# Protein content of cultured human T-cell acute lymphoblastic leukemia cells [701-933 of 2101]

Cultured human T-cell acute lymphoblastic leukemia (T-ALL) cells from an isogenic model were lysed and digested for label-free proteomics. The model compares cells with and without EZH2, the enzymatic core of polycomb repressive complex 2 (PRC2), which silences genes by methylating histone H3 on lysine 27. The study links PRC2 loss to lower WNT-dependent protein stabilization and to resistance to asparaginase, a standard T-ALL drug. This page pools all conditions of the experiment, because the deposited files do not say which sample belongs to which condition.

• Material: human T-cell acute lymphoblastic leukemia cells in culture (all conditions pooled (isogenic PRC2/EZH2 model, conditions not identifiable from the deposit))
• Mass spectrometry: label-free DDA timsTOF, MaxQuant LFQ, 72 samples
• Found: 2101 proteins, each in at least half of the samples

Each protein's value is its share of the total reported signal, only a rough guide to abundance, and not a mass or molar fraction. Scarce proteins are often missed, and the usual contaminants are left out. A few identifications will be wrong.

CTR9 (RNA polymerase-associated protein CTR9 homolog): 270 ppm, detected in 68 of 72; CAP1 (Adenylyl cyclase-associated protein 1): 270 ppm; IGF2BP1 (Insulin-like growth factor 2 mRNA-binding protein 1): 270 ppm; IARS2 (Isoleucine--tRNA ligase, mitochondrial): 270 ppm, detected in 70 of 72; NUCKS1 (Nuclear ubiquitous casein and cyclin-dependent kinase substrate 1): 270 ppm; CRNKL1 (Crooked neck-like protein 1): 270 ppm, detected in 71 of 72; GRB2 (Growth factor receptor-bound protein 2): 270 ppm; NDUFAB1 (Acyl carrier protein, mitochondrial): 270 ppm, detected in 53 of 72; ACADM (Medium-chain specific acyl-CoA dehydrogenase, mitochondrial): 270 ppm, detected in 65 of 72; HMOX2 (Heme oxygenase 2): 270 ppm, detected in 70 of 72; SON (Protein SON): 270 ppm, detected in 70 of 72; SNRPA (U1 small nuclear ribonucleoprotein A): 270 ppm, detected in 69 of 72; G6PD (Glucose-6-phosphate 1-dehydrogenase): 260 ppm; TMA16 (Translation machinery-associated protein 16): 260 ppm; RFC4 (Replication factor C subunit 4): 260 ppm; PPIL1 (Peptidyl-prolyl cis-trans isomerase-like 1): 260 ppm, detected in 68 of 72; TCERG1 (Transcription elongation regulator 1): 260 ppm; RHOA (Transforming protein RhoA): 260 ppm, detected in 62 of 72; ACO2 (Aconitate hydratase, mitochondrial): 260 ppm; MTA2 (Metastasis-associated protein MTA2): 260 ppm; NDUFB9 (NADH dehydrogenase [ubiquinone] 1 beta subcomplex subunit 9): 260 ppm, detected in 55 of 72; HNRNPUL2 (Heterogeneous nuclear ribonucleoprotein U-like protein 2): 260 ppm; EIF2B1 (Translation initiation factor eIF2B subunit alpha): 260 ppm, detected in 66 of 72; SET/SETSIP (Protein SET): 260 ppm, detected in 70 of 72; DSTN (Destrin): 260 ppm, detected in 70 of 72; DDX19A (ATP-dependent RNA helicase DDX19A): 260 ppm, detected in 69 of 72.
ATIC (Bifunctional purine biosynthesis protein ATIC): 260 ppm; PHF6 (PHD finger protein 6): 260 ppm; SRP68 (Signal recognition particle subunit SRP68): 260 ppm; FKBP8 (Peptidyl-prolyl cis-trans isomerase FKBP8): 260 ppm, detected in 64 of 72; CYRIB (CYFIP-related Rac1 interactor B): 260 ppm, detected in 69 of 72; NCOA5 (Nuclear receptor coactivator 5): 260 ppm, detected in 63 of 72; SRSF6 (Serine/arginine-rich splicing factor 6): 260 ppm; POLE3 (DNA polymerase epsilon subunit 3): 260 ppm, detected in 39 of 72; SFXN1 (Sideroflexin-1): 260 ppm, detected in 54 of 72; SARNP (SAP domain-containing ribonucleoprotein): 260 ppm; UTP14A (U3 small nucleolar RNA-associated protein 14 homolog A): 250 ppm, detected in 59 of 72; KHDRBS1 (KH domain-containing, RNA-binding, signal transduction-associated protein 1): 250 ppm, detected in 60 of 72; ARPC1A (Actin-related protein 2/3 complex subunit 1A): 250 ppm, detected in 53 of 72; LEF1 (Lymphoid enhancer-binding factor 1): 250 ppm, detected in 70 of 72; STRAP (Serine-threonine kinase receptor-associated protein): 250 ppm; ATAD3A (ATPase family AAA domain-containing protein 3A): 250 ppm, detected in 55 of 72; CTNNBL1 (Beta-catenin-like protein 1): 250 ppm; RNF2 (E3 ubiquitin-protein ligase RING2): 250 ppm, detected in 64 of 72; CHCHD3 (MICOS complex subunit MIC19): 250 ppm, detected in 54 of 72; MYCBP2 (E3 ubiquitin-protein ligase MYCBP2): 250 ppm, detected in 63 of 72; GRWD1 (Glutamate-rich WD repeat-containing protein 1): 250 ppm, detected in 70 of 72; ATP6V1E1 (V-type proton ATPase subunit E 1): 250 ppm, detected in 65 of 72; DIAPH2 (Protein diaphanous homolog 2): 250 ppm, detected in 64 of 72; SORD (Sorbitol dehydrogenase): 250 ppm; ABCE1 (ATP-binding cassette sub-family E member 1): 250 ppm; RPL19 (Large ribosomal subunit protein eL19): 250 ppm, detected in 64 of 72.
RPP30 (Ribonuclease P protein subunit p30): 250 ppm; VDAC3 (Non-selective voltage-gated ion channel VDAC3): 250 ppm, detected in 56 of 72; NUDT21 (Cleavage and polyadenylation specificity factor subunit 5): 250 ppm; RPL26 (Large ribosomal subunit protein uL24): 240 ppm, detected in 69 of 72; NHP2 (H/ACA ribonucleoprotein complex subunit 2): 240 ppm, detected in 58 of 72; NACA/NACA4P (Nascent polypeptide-associated complex subunit alpha): 240 ppm; HSPH1 (Heat shock protein 105 kDa): 240 ppm, detected in 71 of 72; FKBP5 (Peptidyl-prolyl cis-trans isomerase FKBP5): 240 ppm, detected in 70 of 72; WDR3 (WD repeat-containing protein 3): 240 ppm, detected in 71 of 72; ACAP1 (Arf-GAP with coiled-coil, ANK repeat and PH domain-containing protein 1): 240 ppm; PRPF3 (U4/U6 small nuclear ribonucleoprotein Prp3): 240 ppm; IGF2R (Cation-independent mannose-6-phosphate receptor): 240 ppm, detected in 66 of 72; SEC22B (Vesicle-trafficking protein SEC22b): 240 ppm, detected in 71 of 72; BAZ1B (Tyrosine-protein kinase BAZ1B): 240 ppm, detected in 54 of 72; DHRS4 (Dehydrogenase/reductase SDR family member 4): 240 ppm, detected in 52 of 72; EIF1 (Eukaryotic translation initiation factor 1): 240 ppm, detected in 68 of 72; HCFC1 (Host cell factor 1): 230 ppm; ACAA1 (3-ketoacyl-CoA thiolase, peroxisomal): 230 ppm, detected in 62 of 72; UPF1 (Regulator of nonsense transcripts 1): 230 ppm; NUP43 (Nucleoporin Nup43): 230 ppm, detected in 71 of 72; FUBP3 (Far upstream element-binding protein 3): 230 ppm, detected in 67 of 72; LBR (Delta(14)-sterol reductase LBR): 230 ppm; EIF2AK2 (Interferon-induced, double-stranded RNA-activated protein kinase): 230 ppm, detected in 69 of 72; ACAT2 (Acetyl-CoA acetyltransferase, cytosolic): 230 ppm; EIF3L (Eukaryotic translation initiation factor 3 subunit L): 230 ppm, detected in 65 of 72; NSDHL (Sterol-4-alpha-carboxylate 3-dehydrogenase, decarboxylating): 230 ppm, detected in 67 of 72.
RAC2/RAC3 (Ras-related C3 botulinum toxin substrate 2): 230 ppm; MESD (LRP chaperone MESD): 230 ppm, detected in 69 of 72; ARPC5 (Actin-related protein 2/3 complex subunit 5): 230 ppm; SKP1 (S-phase kinase-associated protein 1): 230 ppm; SERPINH1 (Serpin H1): 230 ppm, detected in 71 of 72; KCNAB2 (Voltage-gated potassium channel subunit beta-2): 230 ppm, detected in 67 of 72; PNN (Pinin): 230 ppm, detected in 71 of 72; CENPV (Centromere protein V): 230 ppm, detected in 68 of 72; RPS16 (Small ribosomal subunit protein uS9): 230 ppm, detected in 56 of 72; MTHFD1 (C-1-tetrahydrofolate synthase, cytoplasmic): 230 ppm; TXNRD1 (Thioredoxin reductase 1, cytoplasmic): 230 ppm, detected in 71 of 72; WDR89 (WD repeat-containing protein 89): 230 ppm, detected in 62 of 72; SMARCB1 (SWI/SNF-related matrix-associated actin-dependent regulator of chromatin subfamily B member 1): 230 ppm, detected in 67 of 72; MTREX (Exosome RNA helicase MTR4): 230 ppm; RTRAF (RNA transcription, translation and transport factor protein): 230 ppm; PSMB8 (Proteasome subunit beta type-8): 230 ppm, detected in 59 of 72; EXOSC10 (Exosome complex component 10): 230 ppm, detected in 62 of 72; SRM (Spermidine synthase): 220 ppm, detected in 55 of 72; WARS1 (Tryptophan--tRNA ligase, cytoplasmic): 220 ppm; BRIX1 (Ribosome biogenesis protein BRX1 homolog): 220 ppm; BRD4 (Bromodomain-containing protein 4): 220 ppm, detected in 71 of 72; NSUN5 (28S rRNA (cytosine-C(5))-methyltransferase): 220 ppm, detected in 67 of 72; SF3A2 (Splicing factor 3A subunit 2): 220 ppm; RB1 (Retinoblastoma-associated protein): 220 ppm; PDHA1/PDHA2 (Pyruvate dehydrogenase E1 component subunit alpha, somatic form, mitochondrial): 220 ppm, detected in 48 of 72; EIF4E (Eukaryotic translation initiation factor 4E): 220 ppm, detected in 70 of 72.
ABCD3 (ATP-binding cassette sub-family D member 3): 220 ppm, detected in 63 of 72; MAT2B (Methionine adenosyltransferase 2 subunit beta): 220 ppm, detected in 70 of 72; UBTF (Nucleolar transcription factor 1): 220 ppm, detected in 68 of 72; MRPL12 (Large ribosomal subunit protein bL12m): 220 ppm; LIN7C/LIN7A (Protein lin-7 homolog C): 220 ppm, detected in 65 of 72; DNAJC7 (DnaJ homolog subfamily C member 7): 220 ppm, detected in 70 of 72; IPO7 (Importin-7): 220 ppm, detected in 70 of 72; TXN (Thioredoxin): 220 ppm; PRPSAP2 (Phosphoribosyl pyrophosphate synthase-associated protein 2): 220 ppm, detected in 70 of 72; MPHOSPH10 (U3 small nucleolar ribonucleoprotein protein MPP10): 220 ppm, detected in 70 of 72; PDCD6 (Programmed cell death protein 6): 220 ppm; ABHD10 (Palmitoyl-protein thioesterase ABHD10, mitochondrial): 220 ppm, detected in 60 of 72; TRMT10C (tRNA methyltransferase 10 homolog C): 220 ppm, detected in 68 of 72; SUGT1 (Protein SGT1 homolog): 220 ppm, detected in 70 of 72; RUVBL1 (RuvB-like 1): 220 ppm; NCBP2 (Nuclear cap-binding protein subunit 2): 210 ppm; SLC25A3 (Solute carrier family 25 member 3): 210 ppm, detected in 56 of 72; PLS3 (Plastin-3): 210 ppm, detected in 65 of 72; HIBADH (3-hydroxyisobutyrate dehydrogenase, mitochondrial): 210 ppm, detected in 70 of 72; GRPEL1 (GrpE protein homolog 1, mitochondrial): 210 ppm; VPS33A (Vacuolar protein sorting-associated protein 33A): 210 ppm, detected in 56 of 72; TWF2 (Twinfilin-2): 210 ppm, detected in 69 of 72; PRPS2 (Ribose-phosphate pyrophosphokinase 2): 210 ppm; LSM1 (U6 snRNA-associated Sm-like protein LSm1): 210 ppm, detected in 67 of 72; TOP2B (DNA topoisomerase 2-beta): 210 ppm, detected in 61 of 72; TMEM205 (Transmembrane protein 205): 210 ppm, detected in 53 of 72.
TKT (Transketolase): 210 ppm, detected in 69 of 72; RPA2 (Replication protein A 32 kDa subunit): 210 ppm, detected in 71 of 72; IK (Protein Red): 210 ppm, detected in 71 of 72; NOP10 (H/ACA ribonucleoprotein complex subunit 3): 210 ppm, detected in 58 of 72; OSBP (Oxysterol-binding protein 1): 210 ppm, detected in 71 of 72; PAPSS1 (Bifunctional 3'-phosphoadenosine 5'-phosphosulfate synthase 1): 210 ppm, detected in 68 of 72; PCNP (PEST proteolytic signal-containing nuclear protein): 210 ppm, detected in 71 of 72; TXLNA (Alpha-taxilin): 210 ppm, detected in 70 of 72; NDUFA13 (NADH dehydrogenase [ubiquinone] 1 alpha subcomplex subunit 13): 210 ppm, detected in 52 of 72; HNRNPH2 (Heterogeneous nuclear ribonucleoprotein H2): 210 ppm, detected in 71 of 72; SF3B6 (Splicing factor 3B subunit 6): 210 ppm, detected in 71 of 72; STAU1 (Double-stranded RNA-binding protein Staufen homolog 1): 210 ppm, detected in 70 of 72; SMARCA4 (SWI/SNF-related matrix-associated actin-dependent regulator of chromatin subfamily A member 4): 210 ppm, detected in 71 of 72; LARP1 (La-related protein 1): 210 ppm, detected in 61 of 72; NAT10 (RNA cytidine acetyltransferase): 210 ppm, detected in 69 of 72; BSG (Basigin): 210 ppm, detected in 62 of 72; IKZF1 (DNA-binding protein Ikaros): 210 ppm, detected in 65 of 72; CELF2 (CUGBP Elav-like family member 2): 210 ppm; RAB8A (Ras-related protein Rab-8A): 210 ppm; SNW1 (SNW domain-containing protein 1): 200 ppm, detected in 71 of 72; ARCN1 (Coatomer subunit delta): 200 ppm; DNAJC8 (DnaJ homolog subfamily C member 8): 200 ppm, detected in 71 of 72; GCN1 (Stalled ribosome sensor GCN1): 200 ppm, detected in 67 of 72; SAE1 (SUMO-activating enzyme subunit 1): 200 ppm, detected in 64 of 72; CSNK2A2 (Casein kinase II subunit alpha'): 200 ppm, detected in 70 of 72; XRCC1 (DNA repair protein XRCC1): 200 ppm.
CAPZA2 (F-actin-capping protein subunit alpha-2): 200 ppm, detected in 71 of 72; EXOSC5 (Exosome complex component RRP46): 200 ppm; LRRFIP1 (Leucine-rich repeat flightless-interacting protein 1): 200 ppm; PRKAR2A/PRKAR2B (cAMP-dependent protein kinase type II-alpha regulatory subunit): 200 ppm, detected in 67 of 72; DDX42 (ATP-dependent RNA helicase DDX42): 200 ppm, detected in 71 of 72; DDX24 (ATP-dependent RNA helicase DDX24): 200 ppm, detected in 70 of 72; SNX2 (Sorting nexin-2): 200 ppm, detected in 69 of 72; CCAR2 (Cell cycle and apoptosis regulator protein 2): 200 ppm; CLINT1 (Clathrin interactor 1): 200 ppm, detected in 68 of 72; CSTF2 (Cleavage stimulation factor subunit 2): 200 ppm, detected in 50 of 72; FEN1 (Flap endonuclease 1): 200 ppm, detected in 71 of 72; DNPH1 (5-hydroxymethyl-dUMP N-hydrolase): 200 ppm; SGTA (Small glutamine-rich tetratricopeptide repeat-containing protein alpha): 200 ppm, detected in 70 of 72; H1-0 (Histone H1.0): 200 ppm, detected in 65 of 72; SMARCC2 (SWI/SNF complex subunit SMARCC2): 200 ppm, detected in 70 of 72; HSDL2 (Hydroxysteroid dehydrogenase-like protein 2): 200 ppm, detected in 65 of 72; MACROD1 (ADP-ribose glycohydrolase MACROD1): 200 ppm, detected in 70 of 72; MBNL1 (Muscleblind-like protein 1): 200 ppm, detected in 71 of 72; SUPT5H (Transcription elongation factor SPT5): 200 ppm; ACAA2 (3-ketoacyl-CoA thiolase, mitochondrial): 200 ppm, detected in 71 of 72; BTF3L4 (Transcription factor BTF3 homolog 4): 200 ppm, detected in 69 of 72; WDR5 (WD repeat-containing protein 5): 200 ppm, detected in 65 of 72; MFAP1 (Microfibrillar-associated protein 1): 200 ppm, detected in 59 of 72; COPB1 (Coatomer subunit beta): 200 ppm, detected in 66 of 72; HK1 (Hexokinase-1): 200 ppm, detected in 71 of 72; QARS1 (Glutamine--tRNA ligase): 200 ppm, detected in 70 of 72.
PSMA2 (Proteasome subunit alpha type-2): 190 ppm, detected in 58 of 72; LSM8 (U6 snRNA-associated Sm-like protein LSm8): 190 ppm, detected in 49 of 72; GNL3 (Guanine nucleotide-binding protein-like 3): 190 ppm, detected in 71 of 72; PDS5A (Sister chromatid cohesion protein PDS5 homolog A): 190 ppm; PSMD3 (26S proteasome non-ATPase regulatory subunit 3): 190 ppm, detected in 70 of 72; CZIB (CXXC motif containing zinc binding protein): 190 ppm, detected in 70 of 72; TCEA1 (Transcription elongation factor A protein 1): 190 ppm; AQR (RNA helicase aquarius): 190 ppm; UMPS (Uridine 5'-monophosphate synthase): 190 ppm, detected in 70 of 72; PRR36 (Proline-rich protein 36): 190 ppm, detected in 48 of 72; GRSF1 (G-rich sequence factor 1): 190 ppm, detected in 70 of 72; DHCR24 (Delta(24)-sterol reductase): 190 ppm, detected in 67 of 72; SMARCD1 (SWI/SNF-related matrix-associated actin-dependent regulator of chromatin subfamily D member 1): 190 ppm, detected in 68 of 72; RARS1 (Arginine--tRNA ligase, cytoplasmic): 190 ppm, detected in 71 of 72; ATP2A3 (Sarcoplasmic/endoplasmic reticulum calcium ATPase 3): 190 ppm, detected in 67 of 72; RNF213 (E3 ubiquitin-protein ligase RNF213): 190 ppm, detected in 69 of 72; GLMN (Glomulin): 190 ppm, detected in 70 of 72; SLC7A5 (Large neutral amino acids transporter small subunit 1): 190 ppm, detected in 70 of 72; SKIC8 (Superkiller complex protein 8): 190 ppm; HMGN4 (High mobility group nucleosome-binding domain-containing protein 4): 190 ppm, detected in 60 of 72; BOLA2 (BolA-like protein 2): 190 ppm, detected in 40 of 72; ATL3 (Atlastin-3): 190 ppm, detected in 62 of 72; CELF1 (CUGBP Elav-like family member 1): 190 ppm; CPOX (Oxygen-dependent coproporphyrinogen-III oxidase, mitochondrial): 190 ppm, detected in 71 of 72; SAR1B (Small COPII coat GTPase SAR1B): 190 ppm, detected in 56 of 72; B2M (Beta-2-microglobulin): 190 ppm, detected in 65 of 72.
G3BP2 (Ras GTPase-activating protein-binding protein 2): 190 ppm, detected in 71 of 72; PDCD6IP (Programmed cell death 6-interacting protein): 190 ppm; GMFG (Glia maturation factor gamma): 190 ppm, detected in 64 of 72; GSTK1 (Glutathione S-transferase kappa 1): 190 ppm, detected in 61 of 72; AGPS (Alkyldihydroxyacetonephosphate synthase, peroxisomal): 190 ppm, detected in 53 of 72; STRBP (Spermatid perinuclear RNA-binding protein): 190 ppm, detected in 64 of 72; TARDBP (TAR DNA-binding protein 43): 190 ppm, detected in 67 of 72; UBE2L3/UBE2L5 (Ubiquitin-conjugating enzyme E2 L3): 180 ppm, detected in 61 of 72; PPA2 (Inorganic pyrophosphatase 2, mitochondrial): 180 ppm, detected in 69 of 72; LSM2 (U6 snRNA-associated Sm-like protein LSm2): 180 ppm, detected in 70 of 72; CNP (2',3'-cyclic-nucleotide 3'-phosphodiesterase): 180 ppm, detected in 68 of 72; CYC1 (Cytochrome c1, heme protein, mitochondrial): 180 ppm, detected in 55 of 72; IWS1 (Protein IWS1 homolog): 180 ppm, detected in 53 of 72; CRYZ (Quinone oxidoreductase): 180 ppm, detected in 68 of 72; GLOD4 (Glyoxalase domain-containing protein 4): 180 ppm; APMAP (Adipocyte plasma membrane-associated protein): 180 ppm, detected in 54 of 72; ACADVL (Very long-chain specific acyl-CoA dehydrogenase, mitochondrial): 180 ppm; YTHDF2 (YTH domain-containing family protein 2): 180 ppm, detected in 66 of 72; ACAD9 (Complex I assembly factor ACAD9, mitochondrial): 180 ppm, detected in 58 of 72; MYO18A (Unconventional myosin-XVIIIa): 180 ppm; TPP1 (Tripeptidyl-peptidase 1): 180 ppm, detected in 67 of 72; PGAM5 (Serine/threonine-protein phosphatase PGAM5, mitochondrial): 180 ppm, detected in 70 of 72; CSDE1 (Cold shock domain-containing protein E1): 180 ppm; DPYSL2 (Dihydropyrimidinase-related protein 2): 180 ppm, detected in 63 of 72; ERAP1 (Endoplasmic reticulum aminopeptidase 1): 180 ppm, detected in 65 of 72.